**Uncharacterized protein (Tc00.1047053509837.10) in Trypanosoma cruzi**

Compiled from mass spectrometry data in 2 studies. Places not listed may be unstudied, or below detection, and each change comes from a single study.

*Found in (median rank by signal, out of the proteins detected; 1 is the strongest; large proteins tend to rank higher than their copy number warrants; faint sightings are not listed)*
- trypomastigotes: #230 of 3400 (1 study)
- amastigotes: #310 of 4700 (1 study)
- cultured cells: #560 of 1900 (1 study)
- epimastigotes: #1400 of 7500 (1 study)
- cultured cells: #1300 of 1900 (1 study)

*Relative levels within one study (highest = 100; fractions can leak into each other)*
- trypomastigotes 100, amastigotes 73, epimastigotes 14